## BAG family molecular chaperone regulator 1 (bag-1) in Caenorhabditis elegans [O44739]

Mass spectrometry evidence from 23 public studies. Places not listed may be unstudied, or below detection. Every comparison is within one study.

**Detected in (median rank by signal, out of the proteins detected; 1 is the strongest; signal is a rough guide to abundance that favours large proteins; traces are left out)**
young adult; no. 1100 of 5200 (2 studies, 650 to 1500)
whole organism; no. 1100 of 4500 (5 studies, 870 to 1900)
L4 larva; no. 1400 of 6000 (1 study)
whole body; no. 1300 of 5100 (7 studies, 1100 to 1700)
embryo; no. 990 of 1900 (1 study)
gravid adult; no. 1300 of 3400 (1 study)
gonad; no. 1200 of 2500 (1 study)
whole animal; no. 1600 of 4700 (4 studies, 1100 to 2000)
dauer larva; no. 1700 of 3100 (1 study)

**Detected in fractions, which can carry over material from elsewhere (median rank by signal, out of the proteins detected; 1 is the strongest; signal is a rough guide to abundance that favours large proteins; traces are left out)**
whole-animal lysate, soluble fraction; no. 1200 of 4000 (1 study)

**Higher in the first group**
daf-2(e1370) vs wild type, both at day 15 of adulthood — whole adult C. elegans worms — 2× (n=4)

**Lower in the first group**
L3 larvae (exiting dauer) vs dauer larvae — whole daf-2(e1370) mutant Caenorhabditis elegans larvae — 2.5× (n=3)
day 15 vs day 1 of adulthood, wild type — whole adult C. elegans worms — 1.7× (n=4)

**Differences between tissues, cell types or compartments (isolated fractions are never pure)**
gonad vs intestine, single-worm tissue — Caenorhabditis elegans — 3.4× higher (n=6)
gonad vs intestine, tissue pooled from five worms — Caenorhabditis elegans — 2.3× higher (n=4)